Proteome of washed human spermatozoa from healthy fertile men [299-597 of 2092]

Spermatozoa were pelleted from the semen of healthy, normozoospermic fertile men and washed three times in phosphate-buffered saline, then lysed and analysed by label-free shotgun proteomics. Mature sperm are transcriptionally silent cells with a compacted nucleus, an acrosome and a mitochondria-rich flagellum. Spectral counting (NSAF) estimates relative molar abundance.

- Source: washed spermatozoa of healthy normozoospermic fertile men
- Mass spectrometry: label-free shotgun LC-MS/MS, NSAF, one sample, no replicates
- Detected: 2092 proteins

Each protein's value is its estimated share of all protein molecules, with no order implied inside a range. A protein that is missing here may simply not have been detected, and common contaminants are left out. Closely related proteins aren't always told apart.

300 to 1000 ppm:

| Symbol | Protein |
| --- | --- |
| A0A024RBT2 | Diablo homolog, mitochondrial (A0A024RBT2_HUMAN) |
| A0A087WT60 | Parkin coregulated gene protein (A0A087WT60_HUMAN) |
| A0A087WTB8 | Ubiquitin carboxyl-terminal hydrolase (A0A087WTB8_HUMAN) |
| A0A087WXG4 | Parkin coregulated gene protein (A0A087WXG4_HUMAN) |
| A0A096LNH5 | Putative glutamine amidotransferase-like class 1 domain-containing protein 3B, mitochondrial (A0A096LNH5_HUMAN) |
| AARSD1 | Alanyl-tRNA-editing protein Aarsd1 (K7N799_HUMAN) |
| ABRACL | Costars family protein ABRACL |
| ACADM | Medium-chain-specific acyl-CoA dehydrogenase, mitochondrial (F6YB23_HUMAN) |
| ACAT2 | Acetyl-CoA acetyltransferase, cytosolic |
| ACLY | ATP-citrate synthase |
| ACP1 | Low molecular weight phosphotyrosine protein phosphatase |
| ACTL9 | Actin-like protein 9 |
| ACTR1B | Beta-centractin |
| ACTRT3 | Actin-related protein T3 |
| ADRM1 | Proteasomal ubiquitin receptor ADRM1 |
| AHCY | Adenosylhomocysteinase |
| ALDH1A1 | Aldehyde dehydrogenase 1A1 |
| ALDH9A1 | 4-trimethylaminobutyraldehyde dehydrogenase |
| ANPEP | Aminopeptidase N |
| ANXA2 | Annexin (H0YMW4_HUMAN) |
| AP2S1 | AP complex subunit sigma (M0QYZ2_HUMAN) |
| AQP5 | Aquaporin-5 |
| ARF6 | ADP-ribosylation factor 6 |
| ARL2 | ADP-ribosylation factor-like protein 2 |
| ARL3 | ADP-ribosylation factor-like protein 3 |
| ARL8A | ADP-ribosylation factor-like protein 8A |
| ATP1B3 | Sodium/potassium-transporting ATPase subunit beta-3 |
| ATP5F1C | ATP synthase F(1) complex subunit gamma, mitochondrial |
| ATP5F1D | ATP synthase F(1) complex subunit delta, mitochondrial |
| ATP5PB | ATP synthase peripheral stalk subunit b, mitochondrial |
| ATP6V1G1 | V-type proton ATPase subunit G 1 |
| BSPH1 | Binder of sperm protein homolog 1 |
| C1QBP | Complement component 1 Q subcomponent-binding protein, mitochondrial |
| C2orf88 | Small membrane A-kinase anchor protein |
| CA2 | Carbonic anhydrase 2 |
| CA4 | Carbonic anhydrase 4 |
| CAB39L | Calcium-binding protein 39-like (B7ZBJ4_HUMAN) |
| CABYR | Calcium-binding tyrosine phosphorylation-regulated protein (J3KRI0_HUMAN) |
| CACYBP | Calcyclin-binding protein |
| CAP1 | Adenylyl cyclase-associated protein 1 |
| CAPG | Macrophage-capping protein |
| CAPZA1 | F-actin-capping protein subunit alpha-1 |
| CCDC188 | Coiled-coil domain-containing protein 188 |
| CCIN | Calicin |
| CCT3 | T-complex protein 1 subunit gamma (B4DUR8_HUMAN) |
| CCT6A | T-complex protein 1 subunit zeta |
| CCT6B | T-complex protein 1 subunit zeta-2 |
| CCT8 | T-complex protein 1 subunit theta |
| CD59 | CD59 glycoprotein (Fragment) (A0A2U3TZL5_HUMAN) |
| CFAP107 | Cilia and flagella-associated protein 107 (Q5VUY5_HUMAN) |
| CFAP276 | Cilia- and flagella-associated protein 276 |
| CFL2 | Cofilin-2 |
| CIMAP1B | Ciliary microtubule associated protein 1B |
| CIMIP2C | Ciliary microtubule inner protein 2C |
| CIMIP3 | Ciliary microtubule inner protein 3 |
| CISD1 | CDGSH iron-sulfur domain-containing protein 1 |
| CISD2 | CDGSH iron-sulfur domain-containing protein 2 (D6RCF4_HUMAN) |
| CLXN | Calaxin |
| CMPK1 | Nucleoside-diphosphate kinase (A0A494BXC7_HUMAN) |
| CNIH4 | Protein cornichon homolog 4 (A6NLH6_HUMAN) |
| COTL1 | Coactosin-like protein |
| COX4I1 | Cytochrome c oxidase subunit 4 isoform 1, mitochondrial |
| COX5B | Cytochrome c oxidase subunit 5B, mitochondrial |
| COX6B1 | Cytochrome c oxidase subunit 6B1 |
| CRISP3 | Cysteine-rich secretory protein 3 (J3KPA1_HUMAN) |
| CRYL1 | Crystallin, lambda 1, isoform CRA_c (A0A2R8Y4K2_HUMAN) |
| CST1 | Cystatin-SN |
| CUTA | Protein CutA |
| CUTC | Copper homeostasis protein cutC homolog |
| CYB5R3 | NADH-cytochrome b5 reductase 3 |
| DDAH1 | N(G),N(G)-dimethylarginine dimethylaminohydrolase 1 |
| DDOST | Dolichyl-diphosphooligosaccharide--protein glycosyltransferase 48 kDa subunit |
| DEFB129 | Beta-defensin 129 |
| DGUOK | Deoxyguanosine kinase, mitochondrial |
| DLD | Dihydrolipoyl dehydrogenase (E9PEX6_HUMAN) |
| DNAJB8 | DnaJ homolog subfamily B member 8 |
| DNAL1 | Dynein axonemal light chain 1 (Fragment) (G3V389_HUMAN) |
| DNALI1 | Axonemal dynein light intermediate polypeptide 1 (A0A499FIY3_HUMAN) |
| DNPEP | Aspartyl aminopeptidase (E5RIA4_HUMAN) |
| DPY19L2 | Probable C-mannosyltransferase DPY19L2 |
| DUT | Deoxyuridine 5'-triphosphate nucleotidohydrolase (A0A0C4DGL3_HUMAN) |
| DYNLT1 | Dynein light chain Tctex-type 1 |
| E9PMN0 | Ribonuclease inhibitor (E9PMN0_HUMAN) |
| ECH1 | Delta(3,5)-Delta(2,4)-dienoyl-CoA isomerase, mitochondrial |
| ECHS1 | Enoyl-CoA hydratase, mitochondrial |
| ECI1 | Enoyl-CoA delta isomerase 1, mitochondrial |
| ECI2 | Enoyl-CoA delta isomerase 2 (A0A0C4DGA2_HUMAN) |
| EDDM3A | Epididymal secretory protein E3-alpha |
| EEF1A2 | Elongation factor 1-alpha (A0A2U3TZH3_HUMAN) |
| EEF1E1 | Eukaryotic translation elongation factor 1 epsilon-1 |
| EEF2 | Elongation factor 2 |
| ENO3 | Beta-enolase (Fragment) (E5RG95_HUMAN) |
| EPHX2 | Bifunctional epoxide hydrolase 2 (E5RFU2_HUMAN) |
| ERG28 | Ergosterol biosynthetic protein 28 homolog |
| ERP29 | Endoplasmic reticulum resident protein 29 |
| ERP44 | Endoplasmic reticulum resident protein 44 |
| ESD | S-formylglutathione hydrolase |
| FABP5 | Fatty acid-binding protein 5 |
| FAHD2B | Oxaloacetate tautomerase FAHD2B, mitochondrial |
| FASN | Fatty acid synthase |
| FHL1 | Four and a half LIM domains protein 1 (Fragment) (Q5JXI8_HUMAN) |
| FKBP4 | Peptidyl-prolyl cis-trans isomerase FKBP4 |
| FN1 | Fibronectin |
| FNDC8 | Fibronectin type III domain-containing protein 8 |
| FTL | Ferritin light chain |
| G3V5I3 | SERPIN domain-containing protein (Fragment) (G3V5I3_HUMAN) |
| GARIN3 | Golgi-associated RAB2 interactor protein 3 |
| GARIN6 | Golgi-associated RAB2 interactor protein 6 |
| GDI2 | Rab GDP dissociation inhibitor beta |
| GK3 | Glycerol kinase 3 |
| GNAI2 | Guanine nucleotide-binding protein G(i) subunit alpha-2 |
| GNB2 | Guanine nucleotide-binding protein G(I)/G(S)/G(T) subunit beta-2 (E7EP32_HUMAN) |
| GOT1 | Aspartate aminotransferase, cytoplasmic |
| GOT2 | Aspartate aminotransferase, mitochondrial |
| GPD1L | Glycerol-3-phosphate dehydrogenase 1-like protein |
| GPI | Glucose-6-phosphate isomerase (A0A2U3TZU2_HUMAN) |
| GPX1 | Glutathione peroxidase 1 |
| GRHPR | Glyoxylate reductase/hydroxypyruvate reductase |
| H0Y983 | Cytosol aminopeptidase (Fragment) (H0Y983_HUMAN) |
| H1-6 | Histone H1t |
| H1-7 | Testis-specific H1 histone |
| HADHB | Trifunctional enzyme subunit beta, mitochondrial (F5GZQ3_HUMAN) |
| HBD | Hemoglobin subunit delta |
| HEBP2 | Heme-binding protein 2 |
| HGD | Homogentisate 1,2-dioxygenase |
| HIBADH | 3-hydroxyisobutyrate dehydrogenase, mitochondrial |
| HMGB4 | High mobility group protein B4 |
| HSP90AA2P | Heat shock protein HSP 90-alpha A2 |
| HSP90AB3P | Putative heat shock protein HSP 90-beta-3 |
| HSP90B1 | Endoplasmin (A0A7P0T823_HUMAN) |
| HSPA1L | Heat shock 70 kDa protein 1-like |
| HSPA5 | 78 kDa glucose-regulated protein (A0A7P0TB36_HUMAN) |
| HSPD1 | 60 kDa chaperonin (A0A7I2V2X6_HUMAN) |
| IFT25 | Intraflagellar transport protein 25 homolog |
| IGHA1 | Immunoglobulin heavy constant alpha 1 |
| IGHG2 | Immunoglobulin heavy constant gamma 2 |
| IQCF5 | IQ domain-containing protein F5 |
| ITM2B | Integral membrane protein 2 (A0A3B3IUC0_HUMAN) |
| IZUMO2 | Izumo sperm-egg fusion protein 2 (Fragment) (M0R2L8_HUMAN) |
| LACTB2 | Endoribonuclease LACTB2 |
| LDHAL6B | L-lactate dehydrogenase A-like 6B |
| LOC122455342 | Uncharacterized protein |
| LYPLA1 | Acyl-protein thioesterase 1 (B4DP64_HUMAN) |
| LYZL6 | Lysozyme-like protein 6 |
| MANF | Mesencephalic astrocyte-derived neurotrophic factor |
| MPI | Mannose-6-phosphate isomerase (F5GX71_HUMAN) |
| MPST | 3-mercaptopyruvate sulfurtransferase |
| NANS | N-acetylneuraminate-9-phosphate synthase |
| NDUFA5 | Complex I subunit B13 (A0A024R772_HUMAN) |
| NDUFA8 | NADH dehydrogenase [ubiquinone] 1 alpha subcomplex subunit 8 |
| NDUFB4 | NADH dehydrogenase [ubiquinone] 1 beta subcomplex subunit 4 |
| NDUFS3 | NADH dehydrogenase [ubiquinone] iron-sulfur protein 3, mitochondrial |
| NDUFS8 | Complex I-23kD (Fragment) (E9PKH6_HUMAN) |
| NME2P1 | Putative nucleoside diphosphate kinase |
| NME7 | Nucleoside diphosphate kinase homolog 7 |
| NUP58 | Nucleoporin p58/p45 (Fragment) (H7BYF2_HUMAN) |
| OAZ3 | Ornithine decarboxylase antizyme 3 (A8MW57_HUMAN) |
| OLFM4 | Olfactomedin-4 |
| ORM1 | Alpha-1-acid glycoprotein 1 |
| OTUB2 | Ubiquitin thioesterase OTUB2 |
| PACRG | Parkin coregulated gene protein |
| PAFAH1B2 | Platelet-activating factor acetylhydrolase IB subunit alpha2 |
| PAICS | Multifunctional protein ADE2 (Fragment) (E9PBS1_HUMAN) |
| PATE2 | Prostate and testis expressed protein 2 |
| PATE3 | Prostate and testis expressed protein 3 |
| PDCD6 | Programmed cell death protein 6 |
| PDHA2 | Pyruvate dehydrogenase E1 component subunit alpha, testis-specific form, mitochondrial |
| PDIA6 | Protein disulfide-isomerase A6 |
| PEA15 | Astrocytic phosphoprotein PEA-15 |
| PEX11B | Peroxisomal membrane protein 11B |
| PFKL | ATP-dependent 6-phosphofructokinase, liver type |
| PFN2 | Profilin (G5E9Q6_HUMAN) |
| PGD | 6-phosphogluconate dehydrogenase, decarboxylating |
| PGP | Glycerol-3-phosphate phosphatase |
| PGRMC2 | Membrane-associated progesterone receptor component 2 |
| PHGDH | D-3-phosphoglycerate dehydrogenase (A0A2C9F2M7_HUMAN) |
| PI15 | Peptidase inhibitor 15 |
| PLPP1 | Phospholipid phosphatase 1 |
| PMVK | Phosphomevalonate kinase |
| PNP | Purine nucleoside phosphorylase |
| PPP1CA | Serine/threonine-protein phosphatase (E9PMD7_HUMAN) |
| PPP1CB | Serine/threonine-protein phosphatase PP1-beta catalytic subunit |
| PPP1CC | Serine/threonine-protein phosphatase (F8VYE8_HUMAN) |
| PPP6C | Serine/threonine-protein phosphatase 6 catalytic subunit |
| PRDX4 | Peroxiredoxin-4 |
| PRPS2 | Ribose-phosphate pyrophosphokinase 2 |
| PSMB6 | Proteasome subunit beta type-6 |
| PSMC1 | 26S proteasome regulatory subunit 4 |
| PSMC3 | 26S proteasome regulatory subunit 6A (E9PM69_HUMAN) |
| PSMC4 | 26S proteasome regulatory subunit 6B |
| PSMC5 | 26S proteasome regulatory subunit 8 |
| PSMC6 | 26S proteasome regulatory subunit 10B (A0A087X2I1_HUMAN) |
| PSMD11 | 26S proteasome non-ATPase regulatory subunit 11 |
| PSMD12 | 26S proteasome non-ATPase regulatory subunit 12 |
| PSMD6 | 26S proteasome non-ATPase regulatory subunit 6 |
| PSMD7 | 26S proteasome non-ATPase regulatory subunit 7 (H3BNT7_HUMAN) |
| PSMD8 | 26S proteasome non-ATPase regulatory subunit 8 |
| PTPMT1 | Phosphatidylglycerophosphatase and protein-tyrosine phosphatase 1 |
| RAB13 | Ras-related protein Rab-13 |
| RAB1A | Ras-related protein Rab-1A (E7END7_HUMAN) |
| RAB1C | Putative Ras-related protein Rab-1C |
| RAB3A | Ras-related protein Rab-3A |
| RAB5A | Ras-related protein Rab-5A |
| RAB5B | Ras-related protein Rab-5B |
| RAB5C | Ras-related protein Rab-5C |
| RAB6A | Ras-related protein Rab-6A |
| RAB8A | Ras-related protein Rab-8A |
| RABAC1 | PRA1 family protein (Fragment) (M0R1H9_HUMAN) |
| RAC3 | Ras-related C3 botulinum toxin substrate 3 |
| RALA | Small monomeric GTPase (Fragment) (H7C3P7_HUMAN) |
| RALB | Small monomeric GTPase (Fragment) (C9J6B1_HUMAN) |
| RIDA | 2-iminobutanoate/2-iminopropanoate deaminase (Fragment) (H0YB34_HUMAN) |
| RNASE4 | Ribonuclease 4 |
| RNASET2 | Ribonuclease T2 (D6REQ6_HUMAN) |
| ROPN1L | Ropporin-1-like protein |
| RPL11 | Large ribosomal subunit protein uL5 |
| RPL12 | Large ribosomal subunit protein uL11 |
| RPL13A | 60S ribosomal protein L13a (A0A7I2V5L3_HUMAN) |
| RPL14 | Large ribosomal subunit protein eL14 |
| RPL22 | Large ribosomal subunit protein eL22 |
| RPL23A | 60S ribosomal protein L23a (Fragment) (H7BY10_HUMAN) |
| RPL24 | 60S ribosomal protein L24 (C9JNW5_HUMAN) |
| RPL27 | 60S ribosomal protein L27 (Fragment) (K7ELC7_HUMAN) |
| RPL27A | 60S ribosomal protein L27a (E9PJD9_HUMAN) |
| RPL30 | 60S ribosomal protein L30 (Fragment) (E5RI99_HUMAN) |
| RPL32 | 60S ribosomal protein L32 (Fragment) (D3YTB1_HUMAN) |
| RPL35 | 60S ribosomal protein L35 (F2Z388_HUMAN) |
| RPL36 | Large ribosomal subunit protein eL36 |
| RPL7 | Large ribosomal subunit protein uL30 |
| RPN2 | Dolichyl-diphosphooligosaccharide--protein glycosyltransferase subunit 2 |
| RPS11 | 40S ribosomal protein S11 (M0QZC5_HUMAN) |
| RPS12 | Small ribosomal subunit protein eS12 |
| RPS14 | 40S ribosomal protein S14 (Fragment) (A0A2R8Y811_HUMAN) |
| RPS16 | 40S ribosomal protein S16 (M0R210_HUMAN) |
| RPS19 | 40S ribosomal protein S19 (Fragment) (M0QYF7_HUMAN) |
| RPS23 | Small ribosomal subunit protein uS12 |
| RPS25 | Small ribosomal subunit protein eS25 |
| RPS4X | Small ribosomal subunit protein eS4, X isoform |
| RPS5 | 40S ribosomal protein S5 (Fragment) (M0R0F0_HUMAN) |
| RPS6 | 40S ribosomal protein S6 (A2A3R5_HUMAN) |
| RPSA | 40S ribosomal protein SA (A0A0C4DG17_HUMAN) |
| RSPH9 | Radial spoke head protein 9 homolog |
| S100A11 | Protein S100-A11 |
| S100A9 | Protein S100-A9 |
| SAR1A | Small COPII coat GTPase SAR1A |
| SAR1B | GTP-binding protein SAR1b (Fragment) (D6R9R5_HUMAN) |
| SEC14L2 | SEC14-like 2 (S. cerevisiae), isoform CRA_c (B3KRD8_HUMAN) |
| SEC22B | Vesicle-trafficking protein SEC22b |
| SH3BGRL3 | SH3 domain-binding glutamic acid-rich-like protein 3 (Q5T123_HUMAN) |
| SIL1 | Nucleotide exchange factor SIL1 (D6REA1_HUMAN) |
| SLC25A5 | ADP/ATP translocase 2 |
| SLC25A6 | ADP/ATP translocase 3 |
| SPACA5 | Sperm acrosome-associated protein 5 |
| SPACDR | Sperm acrosome developmental regulator |
| SPATA18 | Mitochondria-eating protein (E7EVV3_HUMAN) |
| SPCS3 | Signal peptidase complex subunit 3 |
| SPINK2 | Serine protease inhibitor Kazal-type 2 (D6RC51_HUMAN) |
| SPMAP1 | Sperm microtubule associated protein 1 |
| SPMIP10 | Sperm-associated microtubule inner protein 10 |
| SPMIP5 | Sperm-associated microtubule inner protein 5 |
| SPMIP9 | Protein SPMIP9 |
| SPRYD7 | SPRY domain-containing protein 7 |
| SUCLG1 | Succinate--CoA ligase [ADP/GDP-forming] subunit alpha, mitochondrial |
| SYNGR2 | Synaptogyrin-2 (Fragment) (K7ELS8_HUMAN) |
| SYNGR4 | Synaptogyrin-4 |
| SYNJ2BP | Synaptojanin-2-binding protein |
| TCP1 | T-complex protein 1 subunit alpha (E7EQR6_HUMAN) |
| TCP11 | T-complex protein 11 homolog (A0A6E1WXZ9_HUMAN) |
| TEKT1 | Tektin-1 |
| TEKT2 | Tektin-2 |
| TEKT3 | Tektin-3 |
| TEKT5 | Tektin-5 |
| TEX50 | Testis-expressed protein 50 |
| TF | Serotransferrin |
| TIMP3 | Metalloproteinase inhibitor 3 |
| TMED4 | Transmembrane emp24 domain-containing protein 4 |
| TMED9 | Transmembrane emp24 domain-containing protein 9 |
| TMEM126A | Transmembrane protein 126A |
| TMEM190 | Transmembrane protein 190 |
| TMEM53 | Transmembrane protein 53 (Q5TDE2_HUMAN) |
| TOMM22 | Mitochondrial import receptor subunit TOM22 homolog |
| TOMM34 | Mitochondrial import receptor subunit TOM34 |
| TPP1 | Tripeptidyl aminopeptidase (A0A804HJ17_HUMAN) |
| TPPP2 | Tubulin polymerization-promoting protein family member 2 (Fragment) (H0YEZ3_HUMAN) |
| TPT1 | Translationally-controlled tumor protein (A0A0B4J2C3_HUMAN) |
| TUBB1 | Tubulin beta-1 chain |
| TXNDC17 | Thioredoxin domain-containing protein 17 (I3L0K2_HUMAN) |
| UBA1 | Ubiquitin-like modifier-activating enzyme 1 |
| UBE2M | NEDD8-conjugating enzyme Ubc12 |
| UQCRC1 | Cytochrome b-c1 complex subunit 1, mitochondrial |
| UQCRFS1 | Cytochrome b-c1 complex subunit Rieske, mitochondrial |
| USP14 | Ubiquitin carboxyl-terminal hydrolase (A6NJA2_HUMAN) |
| VAMP3 | Vesicle-associated membrane protein 3 |
| VAPA | Vesicle-associated membrane protein-associated protein A |
| VDAC1 | Non-selective voltage-gated ion channel VDAC1 |
| VPS29 | Vacuolar protein sorting-associated protein 29 (F8VXU5_HUMAN) |
| YWHAB | 14-3-3 protein beta/alpha |
| YWHAG | 14-3-3 protein gamma |
| ZG16B | Pancreatic adenocarcinoma up-regulated factor |